## ZMO1143 (Chloramphenicol acetyltransferase) in Zymomonas mobilis

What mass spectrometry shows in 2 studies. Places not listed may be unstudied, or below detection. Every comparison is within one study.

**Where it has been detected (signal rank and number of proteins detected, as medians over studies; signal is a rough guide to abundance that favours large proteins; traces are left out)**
- cultured cells [no. 950 of 1400 (1 study)]

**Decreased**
- Zymomonas mobilis ZM4 cells grown in rich medium with glucose; aerobic vs anaerobic growth, rich medium, stationary phase: quantified only in RMG anaerobic stationary (n=3)
- anaerobic minimal-medium cultures of Zymomonas mobilis ZM4 grown on glucose; 6 h vs first sample during ammonium-limited shift to N2 fixation: 1.8x (n=3)